Pleurotus ostreatus PLEOSDRAFT_1067024, Isocitrate lyase

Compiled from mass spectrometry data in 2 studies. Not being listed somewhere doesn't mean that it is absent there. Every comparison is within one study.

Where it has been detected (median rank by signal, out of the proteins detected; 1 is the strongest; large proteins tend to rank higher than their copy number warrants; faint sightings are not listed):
* cultured cells: #210 of 3500 (2 studies, 200 to 210)

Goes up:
* Pleurotus ostreatus mycelium grown in submerged culture; xylose only vs glucose only as carbon source: 4× (n=2)
* Pleurotus ostreatus mycelium grown in submerged culture; 70% glucose/30% xylose vs glucose only as carbon source: 1.7× (n=2)
* Pleurotus ostreatus mycelium grown in submerged culture; 30% glucose/70% xylose vs glucose only as carbon source: 2.5× (n=2)